== Phosphomannomutase (C4B63_81g92) in Trypanosoma cruzi [A0A2V2UYV6] ==

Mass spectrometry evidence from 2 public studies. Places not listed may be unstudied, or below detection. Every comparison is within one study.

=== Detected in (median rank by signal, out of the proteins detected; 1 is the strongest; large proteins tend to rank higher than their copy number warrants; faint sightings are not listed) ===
- trypomastigotes: #570 of 2300 (1 study)
- cultured cells (Trypanosoma cruzi with Rattus norvegicus): #740 of 3100 (1 study)
- cultured cells: #900 of 3200 (1 study)

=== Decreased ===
- metacyclic trypomastigotes vs epimastigotes, in Trypanosoma cruzi Sylvio X10 metacyclic trypomastigotes purified from culture vs Trypanosoma cruzi Sylvio X10 epimastigotes from axenic culture: 2-fold (n=4)